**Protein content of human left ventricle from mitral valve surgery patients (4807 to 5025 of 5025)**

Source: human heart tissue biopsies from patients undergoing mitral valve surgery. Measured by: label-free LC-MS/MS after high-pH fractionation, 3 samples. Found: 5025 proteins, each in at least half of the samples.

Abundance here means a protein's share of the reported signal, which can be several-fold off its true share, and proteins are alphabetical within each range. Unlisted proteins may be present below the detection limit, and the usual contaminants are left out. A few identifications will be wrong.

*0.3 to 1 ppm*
Gene,Accession
ABCA9,Q8IUA7
ABI3,Q9P2A4
ACBD6,Q9BR61
ADGRL2,O95490
ADGRL4,Q9HBW9
AFG2B,Q9BVQ7
AGA,P20933
AIF1L,Q9BQI0
AK6,Q9Y3D8
AMDHD2,Q9Y303
ANKIB1,Q9P2G1
ANTXR2,P58335
AP3M2,P53677
ARL6IP4,Q66PJ3
ASAP1,Q9ULH1
ASB15,Q8WXK1
ATG12,O94817
BBLN,Q9BUW7
BIRC2/BIRC3,Q13490
BLOC1S5,Q8TDH9
BLTP3A,Q6BDS2
BMP2K,ENSP00000334836
BMX,P51813
C1orf21,Q9H246
C2orf76,Q3KRA6
CALB2,P22676
CASP10,Q92851
CCDC134,Q9H6E4
CCDC8,Q9H0W5
CCT6B,Q92526
CD248,Q9HCU0
CD74,P04233
CDC16,Q13042
CDC27,P30260
CDC42EP1,Q00587
CDC42EP2,O14613
CDC73,Q6P1J9
CFAP418,Q96NL8
CHAMP1,Q96JM3
CHERP,Q8IWX8
CNOT2,Q9NZN8
CPS1,P31327
CPSF1,Q10570
CSTF3,Q12996
CTDP1,Q9Y5B0
CWC27,Q6UX04
CYTH1,ENSP00000354398
DDX18,Q9NVP1
DDX24,Q9GZR7
DDX28,Q9NUL7
DDX50,Q9BQ39
DLG3,Q92796
DNAJC1,Q96KC8
DNAJC21,Q5F1R6
DNAL1,Q4LDG9
DOCK5,Q9H7D0
EHBP1,Q8NDI1
EIF1AD,Q8N9N8
EIF2D,P41214
EIF4E2,O60573
EIF4EBP1,Q13541
EMG1,Q92979
ENPP1,ENSP00000354238
ERO1B,Q86YB8
EXOSC5,Q9NQT4
EXOSC7,Q15024
FAM107B,Q9H098
FAM118B,Q9BPY3
FAM171A1,Q5VUB5
FAM20B,O75063
FAM219B,Q5XKK7
FAM221A,A4D161
FBXL20,Q96IG2
FBXO2,Q9UK22
FHIP2B,Q86V87
FNDC3A,Q9Y2H6
GABPA,Q06546
GALNT17,Q6IS24
GOLM2,Q6P4E1
GORASP1,Q9BQQ3
GPR107,Q5VW38
GRB14,Q14449
GSPT2,Q8IYD1
GTPBP8,Q8N3Z3
GUCY1A2,P33402
HAT1,O14929
HFE,Q30201
HLA-E,P13747
HMOX1,P09601
IDNK,Q5T6J7
INTS11,Q5TA45
IPO11,Q9UI26
KDM3B,Q7LBC6
KIAA0319L,Q8IZA0
LBH,Q53QV2
LIG3,P49916
LRCH1,Q9Y2L9
LRMDA,Q9H2I8
LRRC8C,Q8TDW0
LSG1,Q9H089
LSM14B,Q9BX40
MAPK12,P53778
MAPK8,P45983
MED9,Q9NWA0
MICAL2,O94851
MIGA2,Q7L4E1
MINDY2,Q8NBR6
MORC3,Q14149
MRS2,Q9HD23
MRTFB,Q9ULH7
MRTO4,Q9UKD2
MSH2,P43246
MTSS1,O43312
N4BP1,O75113
NAT10,Q9H0A0
NCBP1,Q09161
NSMAF,Q92636
NSUN4,Q96CB9
NUDCD1,Q96RS6
NUP107,P57740
NUP188,Q5SRE5
NUP205,Q92621
NUP210,Q8TEM1
OSBPL2,Q9H1P3
PALS2,Q9NZW5
PAPOLA,P51003
PARN,O95453
PARP16,Q8N5Y8
PBRM1,Q86U86
PCIF1,Q9H4Z3
PDF,Q9HBH1
PDGFRA,P16234
PHAF1,Q9BSU1
PHF3,Q92576
PIGN,O95427
PIKFYVE,Q9Y2I7
PIP4P1,Q86T03
PIP5K1A,Q99755
PLA2G4F,Q68DD2
POGLUT1,Q8NBL1
PPAT,Q06203
PPP2R5C,Q13362
PPP4R2,Q9NY27
PPP4R3A,Q6IN85
PTPN2,P17706
PUM3,Q15397
PXK,Q7Z7A4
RAB3IL1,Q8TBN0
RAB3IP,Q96QF0
RANBP6,O60518
RBMS3,Q6XE24
RCAN1,ENSP00000370527
RCOR3/RCOR1,Q9P2K3
RFC4,P35249
RIPK1,Q13546
RNF5,Q99942
RPAP1,Q9BWH6
RSC1A1,Q92681
SAMD9L,Q8IVG5
SEC61A1/SEC61A2,P61619
SERPINA10,Q9UK55
SIDT2,Q8NBJ9
SLC12A9,Q9BXP2
SLC25A51,Q9H1U9
SLC27A3,Q5K4L6
SMAD3,P84022
SMCR8,Q8TEV9
SMYD3,Q9H7B4
SPAST,ENSP00000480893
SPATS2L,Q9NUQ6
SPP2,Q13103
SPTLC2,O15270
SRF,P11831
SRGAP2B/SRGAP2C/SRGAP2/…,P0DMP2
SRPK2,P78362
SS18,Q15532
STXBP2,Q15833
SYDE1,Q6ZW31
TAF7,Q15545
TAPT1,Q6NXT6
TBC1D22A,Q8WUA7
TLE5,Q08117
TMEM106B,Q9NUM4
TMEM214,Q6NUQ4
TNFAIP8,O95379
TRABD,Q9H4I3
TRAPPC1,Q9Y5R8
TRAPPC10,P48553
TRMT5,Q32P41
TSPAN9,O75954
TSR2,Q969E8
TXNL4A,P83876
UBE2G2,P60604
UPF2,Q9HAU5
USP11,P51784
UVRAG,Q9P2Y5
WASF3,Q9UPY6
WWC3,Q9ULE0
YIF1B,Q5BJH7
YOD1,Q5VVQ6
ZBED1,O96006
ZC2HC1A,Q96GY0
ZFAND2B,Q8WV99
ZFP91,Q96JP5
ZNF622,Q969S3

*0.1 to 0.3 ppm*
Gene,Accession
ANAPC16,Q96DE5
CPD,O75976
DIMT1,Q9UNQ2
FIP1L1,Q6UN15
GXYLT1,Q4G148
LRRC1,Q9BTT6
PRPF40B,ENSP00000448073
RSF1,Q96T23
SLC39A10,Q9ULF5
UBE3B,Q7Z3V4
URGCP,Q8TCY9
VRK2,Q86Y07
ZC3HC1,Q86WB0
ZCCHC24,Q8N2G6